Arabidopsis thaliana At4g26310, Elongation factor P (EF-P) family protein

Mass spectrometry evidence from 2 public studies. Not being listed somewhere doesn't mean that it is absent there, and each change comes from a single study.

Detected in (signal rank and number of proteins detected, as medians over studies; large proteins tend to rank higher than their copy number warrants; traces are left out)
- whole plant | rank 4800 of 7600 (2 studies, 3000 to 6500)

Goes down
- Arabidopsis thaliana plants | carbon starvation vs control with carbon, in atg5 knockout | 2.2-fold (n=4)
- Arabidopsis thaliana plants | nitrogen starvation vs control with nitrogen, in atg5 knockout | 2.1-fold (n=4)
- Arabidopsis thaliana plants | carbon starvation vs control with carbon, in atg7 knockout | 1.9-fold (n=4)